**Sulfite reductase, flavoprotein component (PP_0860) in Pseudomonas putida**

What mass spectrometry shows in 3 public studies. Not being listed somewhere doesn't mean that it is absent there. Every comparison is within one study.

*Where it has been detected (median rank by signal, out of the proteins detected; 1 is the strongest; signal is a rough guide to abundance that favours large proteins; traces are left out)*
- cultured cells | rank 1800 of 2900 (2 studies, 980 to 2600)

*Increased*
- gacA E197K and fabB L77P double mutant vs parental strain, both grown in 100 mM acetate [genome-reduced Pseudomonas putida KT2440 SEM1.4 cells grown on acetate minimal medium]: quantified only in Double mutant (n=4)

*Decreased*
- isoprenol vs no isoprenol [Pseudomonas putida KT2440 strain HGL0640 cultured in M9 glucose medium]: 18-fold (n=3)